**PP2A-B, isoform C (PP2A-B), Drosophila melanogaster**

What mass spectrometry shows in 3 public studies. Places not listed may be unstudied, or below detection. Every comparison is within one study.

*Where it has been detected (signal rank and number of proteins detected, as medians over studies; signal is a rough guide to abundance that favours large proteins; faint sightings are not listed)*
- S2R+ cells  #1400 of 4200 (1 study)

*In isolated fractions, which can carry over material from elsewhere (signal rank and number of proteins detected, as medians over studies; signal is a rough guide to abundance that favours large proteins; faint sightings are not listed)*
- S2 cells, lipid droplets  #460 of 4100 (1 study)
- L2-4 cells, cytoplasm  #1000 of 3300 (1 study)